== Protein content of human embryonic stem cell-derived neural progenitor cells (1 to 377 of 1509) ==

Neural progenitor cells were generated from human embryonic stem cells with a commercial neural induction protocol and grown on their own. They were collected by cell sorting and profiled by TMT-labelled shotgun proteomics. They serve as the baseline for a study in which these progenitors were co-cultured with breast cancer spheroids to model tumour innervation.

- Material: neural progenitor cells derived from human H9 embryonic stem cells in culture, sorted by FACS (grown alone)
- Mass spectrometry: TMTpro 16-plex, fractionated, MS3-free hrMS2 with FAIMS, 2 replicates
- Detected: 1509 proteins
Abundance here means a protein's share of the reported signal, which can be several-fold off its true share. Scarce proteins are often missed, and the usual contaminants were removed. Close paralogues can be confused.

gene,accession,description,amount (ppm)
TUBA1A,Q71U36,Tubulin alpha-1A chain,18000
VIM,P08670,Vimentin,18000
HSP90AA1,P07900,Heat shock protein HSP 90-alpha,14000
PPIA,P62937,Peptidyl-prolyl cis-trans isomerase A,11000
HMGB1,P09429,High mobility group protein B1,8800
HSP90B1,P14625,Endoplasmin,8700
HNRNPK,P61978,Heterogeneous nuclear ribonucleoprotein K,8500
YWHAE,P62258,14-3-3 protein epsilon,8100
HSP90AB1,P08238,Heat shock protein HSP 90-beta,8000
HSPA8,P11142,Heat shock cognate 71 kDa protein,7900
CKB,P12277,Creatine kinase B-type,7800
HNRNPA2B1,P22626,Heterogeneous nuclear ribonucleoproteins A2/B1,7800
GAPDH,P04406,Glyceraldehyde-3-phosphate dehydrogenase,7000
FLNA,P21333,Filamin-A,7000
P4HB,P07237,Protein disulfide-isomerase,6800
PKM,P14618,Pyruvate kinase PKM,6300
HSPA5,P11021,Endoplasmic reticulum chaperone BiP,6100
NME2,P22392,Nucleoside diphosphate kinase B,6000
UBA1,P22314,Ubiquitin-like modifier-activating enzyme 1,6000
DPYSL2,A0A1C7CYX9,Dihydropyrimidinase-related protein 2,5900
KRT8,P05787,"Keratin, type II cytoskeletal 8",5800
TUBB3,Q13509,Tubulin beta-3 chain,5700
HNRNPA1,P09651,Heterogeneous nuclear ribonucleoprotein A1,5700
VCP,P55072,Transitional endoplasmic reticulum ATPase,5700
EEF2,P13639,Elongation factor 2,5600
HNRNPDL,O14979,Heterogeneous nuclear ribonucleoprotein D-like,5600
ACTG1,P63261,"Actin, cytoplasmic 2",5500
FASN,P49327,Fatty acid synthase,5500
CRMP1,Q14194,Dihydropyrimidinase-related protein 1,5300
NES,P48681,Nestin,5200
PRDX1,Q06830,Peroxiredoxin-1,5100
MAP1B,P46821,Microtubule-associated protein 1B,5100
H4C1,P62805,Histone H4,5000
XRCC5,P13010,X-ray repair cross-complementing protein 5,4700
DYNC1H1,Q14204,Cytoplasmic dynein 1 heavy chain 1,4600
AHNAK,Q09666,Neuroblast differentiation-associated protein AHNAK,4600
SRSF1,Q07955,Serine/arginine-rich splicing factor 1,4600
TRIM28,Q13263,Transcription intermediary factor 1-beta,4500
IDH1,O75874,Isocitrate dehydrogenase [NADP] cytoplasmic,4400
MYH10,P35580,Myosin-10,4400
PDIA4,P13667,Protein disulfide-isomerase A4,4300
PDIA3,P30101,Protein disulfide-isomerase A3,4000
KRT18,P05783,"Keratin, type I cytoskeletal 18",4000
CALR,P27797,Calreticulin,3800
HNRNPA3,P51991,Heterogeneous nuclear ribonucleoprotein A3,3800
H2BC18,Q5QNW6,Histone H2B type 2-F,3600
PLEC,Q15149,Plectin,3600
TUBB2A,Q13885,Tubulin beta-2A chain,3600
ENO1,P06733,Alpha-enolase,3600
CCT5,P48643,T-complex protein 1 subunit epsilon,3500
PRDX6,P30041,Peroxiredoxin-6,3500
ACTN4,O43707,Alpha-actinin-4,3400
PPIB,P23284,Peptidyl-prolyl cis-trans isomerase B,3400
DDX17,Q92841,Probable ATP-dependent RNA helicase DDX17,3400
TKT,P29401,Transketolase,3400
HNRNPM,P52272,Heterogeneous nuclear ribonucleoprotein M,3400
EEF1A2,Q05639,Elongation factor 1-alpha 2,3300
HSPD1,P10809,"60 kDa heat shock protein, mitochondrial",3300
STMN1,P16949,Stathmin,3200
XRCC6,P12956,X-ray repair cross-complementing protein 6,3200
KHSRP,Q92945,Far upstream element-binding protein 2,3200
PRKCSH,K7ELL7,Glucosidase 2 subunit beta,3200
MATR3,P43243,Matrin-3,3200
CLTC,Q00610,Clathrin heavy chain 1,3100
POTEF,A5A3E0,POTE ankyrin domain family member F,3100
HNRNPL,P14866,Heterogeneous nuclear ribonucleoprotein L,3100
GDI2,P50395,Rab GDP dissociation inhibitor beta,3100
SSB,P05455,Lupus La protein,3000
RPSA,P08865,Small ribosomal subunit protein uS2,3000
FABP7,O15540,"Fatty acid-binding protein, brain",3000
ILF2,Q12905,Interleukin enhancer-binding factor 2,2900
DPYSL3,Q14195,Dihydropyrimidinase-related protein 3,2900
PGK1,P00558,Phosphoglycerate kinase 1,2900
GDI1,P31150,Rab GDP dissociation inhibitor alpha,2900
ACTN1,P12814,Alpha-actinin-1,2700
MDH2,P40926,"Malate dehydrogenase, mitochondrial",2700
MYH9,P35579,Myosin-9,2700
DDAH1,O94760,"N(G),N(G)-dimethylarginine dimethylaminohydrolase 1",2700
YWHAQ,P27348,14-3-3 protein theta,2600
RACK1,P63244,Small ribosomal subunit protein RACK1,2600
EEF1G,P26641,Elongation factor 1-gamma,2600
GSTP1,P09211,Glutathione S-transferase P,2600
UCHL1,P09936,Ubiquitin carboxyl-terminal hydrolase isozyme L1,2600
ST13,P50502,Hsc70-interacting protein,2500
HSPA1A,P0DMV8,Heat shock 70 kDa protein 1A,2500
FUBP1,Q96AE4,Far upstream element-binding protein 1,2500
EZR,P15311,Ezrin,2500
NCL,P19338,Nucleolin,2400
PRDX2,P32119,Peroxiredoxin-2,2400
YWHAZ,P63104,14-3-3 protein zeta/delta,2400
GANAB,Q14697,Neutral alpha-glucosidase AB,2400
HNRNPR,O43390,Heterogeneous nuclear ribonucleoprotein R,2400
ATP5F1A,P25705,"ATP synthase F(1) complex subunit alpha, mitochondrial",2300
CALU,O43852,Calumenin,2300
DDX39B,Q13838,Spliceosome RNA helicase DDX39B,2300
ATP5F1B,P06576,"ATP synthase F(1) complex subunit beta, mitochondrial",2300
DHX9,Q08211,ATP-dependent RNA helicase A,2200
PFN1,P07737,Profilin-1,2200
SNRNP200,O75643,U5 small nuclear ribonucleoprotein 200 kDa helicase,2200
SFPQ,P23246,"Splicing factor, proline- and glutamine-rich",2200
TPM1,P09493,Tropomyosin alpha-1 chain,2200
STIP1,P31948,Stress-induced-phosphoprotein 1,2200
DCX,O43602,Neuronal migration protein doublecortin,2100
SUB1,P53999,Activated RNA polymerase II transcriptional coactivator p15,2100
MAP2,P11137,Microtubule-associated protein 2,2100
LDHB,P07195,L-lactate dehydrogenase B chain,2100
KHDRBS1,Q07666,"KH domain-containing, RNA-binding, signal transduction-associated protein 1",2100
TBCB,Q99426,Tubulin-folding cofactor B,2100
FABP5,Q01469,Fatty acid-binding protein 5,2100
HMGCS1,Q01581,"Hydroxymethylglutaryl-CoA synthase, cytoplasmic",2100
SET,Q01105,Protein SET,2100
HNRNPD,Q14103,Heterogeneous nuclear ribonucleoprotein D0,2000
TALDO1,P37837,Transaldolase,2000
ACLY,P53396,ATP-citrate synthase,2000
FLNC,Q14315,Filamin-C,2000
CCT3,P49368,T-complex protein 1 subunit gamma,2000
EIF4A1,P60842,Eukaryotic initiation factor 4A-I,2000
PEBP1,P30086,Phosphatidylethanolamine-binding protein 1,2000
CFL1,P23528,Cofilin-1,1900
PARP1,P09874,Poly [ADP-ribose] polymerase 1,1900
DBI,P07108,Acyl-CoA-binding protein,1900
SPTAN1,Q13813,"Spectrin alpha chain, non-erythrocytic 1",1900
HSPA4,P34932,Heat shock 70 kDa protein 4,1800
FLNB,O75369,Filamin-B,1800
CLIC1,O00299,Chloride intracellular channel protein 1,1800
CTSD,P07339,Cathepsin D,1800
SRSF9,Q13242,Serine/arginine-rich splicing factor 9,1800
PABPC1,P11940,Polyadenylate-binding protein 1,1800
RPS27A,P62979,Ubiquitin-ribosomal protein eS31 fusion protein,1800
UGDH,O60701,UDP-glucose 6-dehydrogenase,1800
EIF4A3,P38919,Eukaryotic initiation factor 4A-III,1800
ADH5,P11766,Alcohol dehydrogenase class-3,1800
FSCN1,Q16658,Fascin,1800
ALDOA,P04075,Fructose-bisphosphate aldolase A,1700
TPM3,P06753,Tropomyosin alpha-3 chain,1700
NPEPPS,P55786,Puromycin-sensitive aminopeptidase,1700
KRT19,P08727,"Keratin, type I cytoskeletal 19",1700
PRKDC,P78527,DNA-dependent protein kinase catalytic subunit,1700
CCT8,P50990,T-complex protein 1 subunit theta,1700
PCNA,P12004,Proliferating cell nuclear antigen,1700
CAND1,Q86VP6,Cullin-associated NEDD8-dissociated protein 1,1700
TPI1,P60174,Triosephosphate isomerase,1700
DDB1,Q16531,DNA damage-binding protein 1,1700
PRDX5,P30044,"Peroxiredoxin-5, mitochondrial",1600
PPA1,Q15181,Inorganic pyrophosphatase,1600
LMNA,P02545,Prelamin-A/C,1600
CS,O75390,"Citrate synthase, mitochondrial",1600
FHL1,Q13642,Four and a half LIM domains protein 1,1600
MSN,P26038,Moesin,1600
UBE2I,P63279,SUMO-conjugating enzyme UBC9,1600
EWSR1,Q01844,RNA-binding protein EWS,1600
PGD,P52209,"6-phosphogluconate dehydrogenase, decarboxylating",1600
H2AX,P16104,Histone H2AX,1600
CAPZB,P47756,F-actin-capping protein subunit beta,1600
SARS1,P49591,"Serine--tRNA ligase, cytoplasmic",1600
TPR,P12270,Nucleoprotein TPR,1500
TPM2,P07951,Tropomyosin beta chain,1500
PAICS,P22234,Bifunctional phosphoribosylaminoimidazole carboxylase/phosphoribosylaminoimidazole succinocarboxamide synthetase,1500
CCT7,Q99832,T-complex protein 1 subunit eta,1500
G6PD,P11413,Glucose-6-phosphate 1-dehydrogenase,1500
UBE2N,P61088,Ubiquitin-conjugating enzyme E2 N,1500
TCP1,P17987,T-complex protein 1 subunit alpha,1500
RCC2,Q9P258,Protein RCC2,1500
RBM8A,Q9Y5S9,RNA-binding protein 8A,1500
GLO1,Q04760,Lactoylglutathione lyase,1500
PRPF19,Q9UMS4,Pre-mRNA-processing factor 19,1500
CACYBP,Q9HB71,Calcyclin-binding protein,1500
RPS12,P25398,Small ribosomal subunit protein eS12,1500
PA2G4,Q9UQ80,Proliferation-associated protein 2G4,1400
EIF4A2,Q14240,Eukaryotic initiation factor 4A-II,1400
HDGF,P51858,Hepatoma-derived growth factor,1400
CALM2,P0DP24,Calmodulin-2,1400
TUBB,P07437,Tubulin beta chain,1400
RCN1,Q15293,Reticulocalbin-1,1400
ERP29,P30040,Endoplasmic reticulum resident protein 29,1400
PSMC3,P17980,26S proteasome regulatory subunit 6A,1400
HNRNPC,P07910,Heterogeneous nuclear ribonucleoproteins C1/C2,1400
HSPE1,P61604,"10 kDa heat shock protein, mitochondrial",1400
ARHGDIA,P52565,Rho GDP-dissociation inhibitor 1,1400
SERPINH1,P50454,Serpin H1,1400
PPP2R1A,P30153,Serine/threonine-protein phosphatase 2A 65 kDa regulatory subunit A alpha isoform,1400
PFN2,P35080,Profilin-2,1400
HSPB1,P04792,Heat shock protein beta-1,1300
NASP,P49321,Nuclear autoantigenic sperm protein,1300
HNRNPH1,P31943,Heterogeneous nuclear ribonucleoprotein H,1300
PYGB,P11216,"Glycogen phosphorylase, brain form",1300
PSME1,Q06323,Proteasome activator complex subunit 1,1300
ANP32B,Q92688,Acidic leucine-rich nuclear phosphoprotein 32 family member B,1300
MARCKS,P29966,Myristoylated alanine-rich C-kinase substrate,1300
AHCY,P23526,Adenosylhomocysteinase,1300
GPI,P06744,Glucose-6-phosphate isomerase,1300
DBN1,Q16643,Drebrin,1300
FDPS,P14324,Farnesyl pyrophosphate synthase,1300
PRDX4,Q13162,Peroxiredoxin-4,1300
HNRNPAB,Q99729,Heterogeneous nuclear ribonucleoprotein A/B,1300
EIF3C,Q99613,Eukaryotic translation initiation factor 3 subunit C,1300
ARF1,P84077,ADP-ribosylation factor 1,1300
NCBP1,Q09161,Nuclear cap-binding protein subunit 1,1300
RPLP0,P05388,Large ribosomal subunit protein uL10,1200
IDH2,P48735,"Isocitrate dehydrogenase [NADP], mitochondrial",1200
SF3A1,Q15459,Splicing factor 3A subunit 1,1200
PDIA6,Q15084,Protein disulfide-isomerase A6,1200
AP2B1,P63010,AP-2 complex subunit beta,1200
LDHA,P00338,L-lactate dehydrogenase A chain,1200
SUPT16H,Q9Y5B9,FACT complex subunit SPT16,1200
HNRNPU,Q00839,Heterogeneous nuclear ribonucleoprotein U,1200
RPS3,P23396,Small ribosomal subunit protein uS3,1200
PRPH,P41219,Peripherin,1200
PUF60,Q9UHX1,Poly(U)-binding-splicing factor PUF60,1200
PSAP,P07602,Prosaposin,1200
PABPC4,Q13310,Polyadenylate-binding protein 4,1200
EEF1A1,P68104,Elongation factor 1-alpha 1,1200
ARPC2,O15144,Actin-related protein 2/3 complex subunit 2,1100
RAN,P62826,GTP-binding nuclear protein Ran,1100
HNRNPF,P52597,Heterogeneous nuclear ribonucleoprotein F,1100
NPM1,P06748,Nucleophosmin,1100
MAGOHB,Q96A72,Protein mago nashi homolog 2,1100
PPP1CA,P62136,Serine/threonine-protein phosphatase PP1-alpha catalytic subunit,1100
SPTBN1,Q01082,"Spectrin beta chain, non-erythrocytic 1",1100
EIF2S1,P05198,Eukaryotic translation initiation factor 2 subunit 1,1100
FKBP4,Q02790,Peptidyl-prolyl cis-trans isomerase FKBP4,1100
FUS,P35637,RNA-binding protein FUS,1100
GSTM3,P21266,Glutathione S-transferase Mu 3,1100
PSMD12,O00232,26S proteasome non-ATPase regulatory subunit 12,1100
TSN,Q15631,Translin,1100
HYOU1,Q9Y4L1,Hypoxia up-regulated protein 1,1100
ATIC,P31939,Bifunctional purine biosynthesis protein ATIC,1100
RTCB,Q9Y3I0,RNA-splicing ligase RtcB homolog,1100
OLA1,Q9NTK5,Obg-like ATPase 1,1100
MACROH2A1,O75367,Core histone macro-H2A.1,1000
HSPH1,Q92598,Heat shock protein 105 kDa,1000
YWHAG,P61981,14-3-3 protein gamma,1000
DARS1,P14868,"Aspartate--tRNA ligase, cytoplasmic",1000
RPL10A,P62906,Large ribosomal subunit protein uL1,1000
SNRPB,P14678,Small nuclear ribonucleoprotein-associated proteins B and B',1000
SRSF2,Q01130,Serine/arginine-rich splicing factor 2,1000
CCT6A,P40227,T-complex protein 1 subunit zeta,1000
PARK7,Q99497,Parkinson disease protein 7,1000
PPP2CA,P67775,Serine/threonine-protein phosphatase 2A catalytic subunit alpha isoform,1000
AGR2,O95994,Anterior gradient protein 2 homolog,1000
CALD1,Q05682,Caldesmon,1000
PSMD3,O43242,26S proteasome non-ATPase regulatory subunit 3,990
DDX6,P26196,Probable ATP-dependent RNA helicase DDX6,990
PSAT1,Q9Y617,Phosphoserine aminotransferase,990
EIF5A,P63241,Eukaryotic translation initiation factor 5A-1,990
PRMT1,Q99873,Protein arginine N-methyltransferase 1,990
CBX3,Q13185,Chromobox protein homolog 3,970
EEF1B2,P24534,Elongation factor 1-beta,970
INA,Q16352,Alpha-internexin,970
TUBB6,Q9BUF5,Tubulin beta-6 chain,970
SEPTIN11,Q9NVA2,Septin-11,960
HINT1,P49773,Adenosine 5'-monophosphoramidase HINT1,950
MAPRE1,Q15691,Microtubule-associated protein RP/EB family member 1,950
S100A11,P31949,Protein S100-A11,940
APEX1,P27695,DNA repair nuclease/redox regulator APEX1,920
YWHAB,P31946,14-3-3 protein beta/alpha,920
MYL6,P60660,Myosin light polypeptide 6,920
SEPTIN7,Q16181,Septin-7,920
EIF2S3,P41091,Eukaryotic translation initiation factor 2 subunit 3,920
MAT2A,P31153,S-adenosylmethionine synthase isoform type-2,910
AKR1B1,P15121,Aldo-keto reductase family 1 member B1,910
RBBP4,Q09028,Histone-binding protein RBBP4,910
PSMD13,Q9UNM6,26S proteasome non-ATPase regulatory subunit 13,910
H2AC11,P0C0S8,Histone H2A type 1,910
NACA,E9PAV3,"Nascent polypeptide-associated complex subunit alpha, muscle-specific form",900
PGAM1,P18669,Phosphoglycerate mutase 1,900
SF3B2,Q13435,Splicing factor 3B subunit 2,900
ACTR3,P61158,Actin-related protein 3,900
WDR1,O75083,WD repeat-containing protein 1,890
RAB1A,P62820,Ras-related protein Rab-1A,880
SEPTIN2,Q15019,Septin-2,880
GNS,P15586,N-acetylglucosamine-6-sulfatase,880
SRSF4,Q08170,Serine/arginine-rich splicing factor 4,880
PSMA3,P25788,Proteasome subunit alpha type-3,870
SMARCC2,Q8TAQ2,SWI/SNF complex subunit SMARCC2,860
ACTR2,P61160,Actin-related protein 2,860
HSPA9,P38646,"Stress-70 protein, mitochondrial",860
TRA2B,P62995,Transformer-2 protein homolog beta,850
CNN3,Q15417,Calponin-3,850
GART,P22102,Trifunctional purine biosynthetic protein adenosine-3,850
DPYSL5,Q9BPU6,Dihydropyrimidinase-related protein 5,850
HNRNPH2,P55795,Heterogeneous nuclear ribonucleoprotein H2,850
TGM2,P21980,Protein-glutamine gamma-glutamyltransferase 2,840
GMPS,P49915,GMP synthase [glutamine-hydrolyzing],840
MCM3,P25205,DNA replication licensing factor MCM3,830
PSPC1,Q8WXF1,Paraspeckle component 1,830
CYCS,P99999,Cytochrome c,830
ACTR1A,P61163,Alpha-centractin,830
H3C15,Q71DI3,Histone H3.2,830
SHMT2,P34897,"Serine hydroxymethyltransferase, mitochondrial",820
CSE1L,P55060,Exportin-2,820
SOD1,P00441,Superoxide dismutase [Cu-Zn],820
DCTN1,Q14203,Dynactin subunit 1,820
ABAT,P80404,"4-aminobutyrate aminotransferase, mitochondrial",820
EFTUD2,Q15029,116 kDa U5 small nuclear ribonucleoprotein component,820
CTSB,P07858,Cathepsin B,820
MAPK1,P28482,Mitogen-activated protein kinase 1,820
PDCD6IP,Q8WUM4,Programmed cell death 6-interacting protein,810
ILF3,Q12906,Interleukin enhancer-binding factor 3,810
RPS2,P15880,Small ribosomal subunit protein uS5,810
TNPO1,Q92973,Transportin-1,800
NUDT21,O43809,Cleavage and polyadenylation specificity factor subunit 5,800
KARS1,Q15046,Lysine--tRNA ligase,800
SNRPD3,P62318,Small nuclear ribonucleoprotein Sm D3,800
CAP1,Q01518,Adenylyl cyclase-associated protein 1,800
EIF3B,P55884,Eukaryotic translation initiation factor 3 subunit B,790
OTUB1,Q96FW1,Ubiquitin thioesterase OTUB1,790
PTGES3,Q15185,Prostaglandin E synthase 3,790
PAFAH1B1,P43034,Platelet-activating factor acetylhydrolase IB subunit beta,790
RBM12,Q9NTZ6,RNA-binding protein 12,790
SND1,Q7KZF4,Staphylococcal nuclease domain-containing protein 1,780
LGALS1,P09382,Galectin-1,780
RCN2,Q14257,Reticulocalbin-2,780
DPYSL4,O14531,Dihydropyrimidinase-related protein 4,780
TLN1,Q9Y490,Talin-1,770
RUVBL1,Q9Y265,RuvB-like 1,770
MYL12B,O14950,Myosin regulatory light chain 12B,760
CAPNS1,P04632,Calpain small subunit 1,760
SYNCRIP,O60506,Heterogeneous nuclear ribonucleoprotein Q,760
RPA1,P27694,Replication protein A 70 kDa DNA-binding subunit,760
SNRPA,P09012,U1 small nuclear ribonucleoprotein A,750
PSMC6,P62333,26S proteasome regulatory subunit 10B,750
UGP2,Q16851,UTP--glucose-1-phosphate uridylyltransferase,750
PSMD10,O75832,26S proteasome non-ATPase regulatory subunit 10,740
SRSF10,O75494,Serine/arginine-rich splicing factor 10,740
TXN,P10599,Thioredoxin,740
ANXA2,P07355,Annexin A2,740
TUBB2B,Q9BVA1,Tubulin beta-2B chain,740
COPB1,P53618,Coatomer subunit beta,740
LSM7,Q9UK45,U6 snRNA-associated Sm-like protein LSm7,730
CMPK1,P30085,UMP-CMP kinase,720
U2AF2,P26368,Splicing factor U2AF 65 kDa subunit,720
ZRANB2,O95218,Zinc finger Ran-binding domain-containing protein 2,720
FBP1,P09467,"Fructose-1,6-bisphosphatase 1",710
IGF2BP1,Q9NZI8,Insulin-like growth factor 2 mRNA-binding protein 1,710
SAFB2,Q14151,Scaffold attachment factor B2,700
TBCA,O75347,Tubulin-specific chaperone A,700
GSTO1,P78417,Glutathione S-transferase omega-1,700
SRP9,P49458,Signal recognition particle 9 kDa protein,700
ANP32A,P39687,Acidic leucine-rich nuclear phosphoprotein 32 family member A,700
ISYNA1,Q9NPH2,Inositol-3-phosphate synthase 1,690
HDAC2,Q92769,Histone deacetylase 2,690
LMNB1,P20700,Lamin-B1,690
RBMX,P38159,"RNA-binding motif protein, X chromosome",690
EIF3E,P60228,Eukaryotic translation initiation factor 3 subunit E,680
MARCKSL1,P49006,MARCKS-related protein,680
HMGB3,O15347,High mobility group protein B3,680
PDHB,P11177,"Pyruvate dehydrogenase E1 component subunit beta, mitochondrial",680
PSMC2,P35998,26S proteasome regulatory subunit 7,680
PRDX3,P30048,"Thioredoxin-dependent peroxide reductase, mitochondrial",680
DNM2,P50570,Dynamin-2,660
SF3B3,Q15393,Splicing factor 3B subunit 3,660
THRAP3,Q9Y2W1,Thyroid hormone receptor-associated protein 3,650
AKR1A1,P14550,Aldo-keto reductase family 1 member A1,640
LMNB2,Q03252,Lamin-B2,640
HEXB,P07686,Beta-hexosaminidase subunit beta,640
TAF15,Q92804,TATA-binding protein-associated factor 2N,640
CLTB,P09497,Clathrin light chain B,640
CBX5,P45973,Chromobox protein homolog 5,630
PHKB,Q93100,Phosphorylase b kinase regulatory subunit beta,630
SSRP1,Q08945,FACT complex subunit SSRP1,630
CRABP1,P29762,Cellular retinoic acid-binding protein 1,630
NRDC,O43847,Nardilysin,630
CHD4,Q14839,Chromodomain-helicase-DNA-binding protein 4,630
EIF3A,Q14152,Eukaryotic translation initiation factor 3 subunit A,630
COPB2,P35606,Coatomer subunit beta',620
ANP32E,Q9BTT0,Acidic leucine-rich nuclear phosphoprotein 32 family member E,620
KPNB1,Q14974,Importin subunit beta-1,620
API5,Q9BZZ5,Apoptosis inhibitor 5,620
DSTN,P60981,Destrin,620
ERO1A,Q96HE7,ERO1-like protein alpha,620
EEF1D,P29692,Elongation factor 1-delta,620
CCT2,P78371,T-complex protein 1 subunit beta,620
PCBP2,Q15366,Poly(rC)-binding protein 2,620
CAMK2D,Q13557,Calcium/calmodulin-dependent protein kinase type II subunit delta,610
VPS35,Q96QK1,Vacuolar protein sorting-associated protein 35,610
SMC3,Q9UQE7,Structural maintenance of chromosomes protein 3,610

Neural progenitor and early neuronal markers such as nestin, beta-III tubulin, MAP1B, CRMP1, DPYSL2 and brain-type creatine kinase rank among the most abundant proteins. However, the epithelial keratins 8 and 18 are also prominent, with keratin 8 ranking above nestin. This suggests the population is not purely neural progenitors; non-neural or incompletely converted cells, or signal compression in the pooled TMT measurement, may contribute.